Title: Danio rerio chmp5 – Charged multivesicular body protein 5

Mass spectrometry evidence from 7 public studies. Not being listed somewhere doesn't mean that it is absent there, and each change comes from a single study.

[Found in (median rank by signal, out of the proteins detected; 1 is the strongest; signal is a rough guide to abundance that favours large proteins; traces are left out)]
brain — #370 of 800 (1 study)
embryo — #1400 of 5700 (2 studies, 570 to 2300)
liver — #1700 of 5200 (1 study)
PAC2 cells — #2100 of 6400 (1 study)
larval trunk — #3100 of 5700 (1 study)
larva — #3500 of 6000 (1 study)